RPL13AB (Large ribosomal subunit protein uL13y), Arabidopsis thaliana [Q9LRX8]

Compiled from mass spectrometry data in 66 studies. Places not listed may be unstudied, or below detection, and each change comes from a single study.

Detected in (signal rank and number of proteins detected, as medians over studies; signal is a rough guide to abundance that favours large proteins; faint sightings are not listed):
  embryo: no. 48 of 1900 (1 study)
  mature pollen: no. 160 of 3700 (1 study)
  cultured cells: no. 230 of 3500 (3 studies, 180 to 240)
  whole plant: no. 350 of 4600 (5 studies, 270 to 560)
  cell suspension culture: no. 400 of 4800 (1 study)
  shoot: no. 400 of 4400 (5 studies, 250 to 1300)
  seed: no. 420 of 4600 (2 studies, 210 to 620)
  dry seed: no. 370 of 2800 (1 study)
  root: no. 530 of 5700 (6 studies, 180 to 1600)
  rosette: no. 440 of 3800 (3 studies, 220 to 630)
  seedling (Arabidopsis thaliana with Actinacidiphila bryophytorum): no. 390 of 2400 (1 study)
  seedling (Arabidopsis thaliana with Actinacidiphila cocklensis): no. 450 of 2400 (1 study)
  seedling: no. 590 of 3900 (16 studies, middle half 350 to 730)
  leaf trichomes: no. 300 of 940 (1 study)
  leaf: no. 530 of 2600 (14 studies, middle half 420 to 960)
  leaf epidermis (Arabidopsis thaliana with Fusarium graminearum): no. 1300 of 3600 (1 study)
  leaf epidermis: no. 1700 of 3700 (1 study)

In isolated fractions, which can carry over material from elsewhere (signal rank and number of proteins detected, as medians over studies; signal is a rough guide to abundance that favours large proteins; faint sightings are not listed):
  seed, monosomes: no. 17 of 6300 (1 study)
  seed, polysomes: no. 93 of 5300 (1 study)
  cultured cells, clathrin-coated vesicles: no. 190 of 3400 (1 study)
  leaf, membranes: no. 210 of 2600 (1 study)
  cell suspension culture, soluble fraction: no. 400 of 6000 (1 study)
  inflorescence, nuclei-enriched extract: no. 410 of 3200 (1 study)
  root, plasma membrane: no. 790 of 4800 (1 study)
  leaf, cell wall: no. 570 of 2300 (1 study)
  shoot, thylakoids: no. 780 of 2600 (1 study)

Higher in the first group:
  Arabidopsis thaliana suspension cell cultures; phosphate vs phosphate-starved: 1.6× (n=4)
  Arabidopsis thaliana suspension cell cultures; phosphite vs phosphate-starved: 1.5× (n=4)

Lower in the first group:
  seeds of Arabidopsis thaliana Col-0; 72 h vs 48 h after imbibition: 1.7× (n=3)
  seedlings of Arabidopsis thaliana Col-0; 150 mM NaCl for 2 days vs untreated, in Col-0: 2.5× (n=3)
  6-day-old Arabidopsis thaliana Col-0 seedlings; lincomycin vs untreated, in Col-0: 1.6× (n=3)
  6-day-old Arabidopsis thaliana gun1-102 mutant seedlings; lincomycin vs untreated, in gun1-102 mutant: 1.7× (n=3)

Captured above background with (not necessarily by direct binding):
  anti-GFP pull-downs from nuclear extracts of induced inflorescences of Arabidopsis thaliana pSPL:SPL-GFP pAP1:AP1-GR ap1 cal plants at 9 days after induction vs nuclear extracts of induced inflorescences of Arabidopsis thaliana pSPL:SPL-GFP pAP1:AP1-GR ap1 cal plants at 9 days after induction; SPL-GFP anti-GFP pull-down vs input: 4× (n=4)
  oligo(dT) RNA interactome capture pull-downs from leaves of mature Arabidopsis thaliana Col-0 plants; UV crosslinked vs non-crosslinked oligo(dT) capture: 9.1× (n=4)
  immunoprecipitates from mitochondria-enriched fractions of Arabidopsis thaliana seedlings; RPL18 pull-down vs Col-0 control: quantified only in RPL18 IP (n=2)
  anti-GFP pull-downs from 5-day-old Arabidopsis thaliana seedlings; TML-GFP pull-down vs Col-0 control pull-down: 6.3× (n=3)
  streptavidin pull-downs of biotinylated proteins from Arabidopsis thaliana seedlings expressing TurboID; ERC1-TurboID pull-down vs TurboID alone: 2.1× (n=3)